# opn1mw1, Green-sensitive opsin-1, Danio rerio

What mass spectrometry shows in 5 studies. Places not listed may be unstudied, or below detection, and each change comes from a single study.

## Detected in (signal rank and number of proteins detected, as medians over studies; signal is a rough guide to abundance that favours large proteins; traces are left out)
* retina [rank 72 of 1300 (1 study)]
* eye [rank 380 of 2700 (1 study)]
* larva [rank 660 of 3500 (2 studies, 50 to 1300)]
* embryo [rank 1200 of 7700 (1 study)]

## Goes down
* bbs1 knockout vs wild type [whole eyes of adult zebrafish]: 14x (n=4)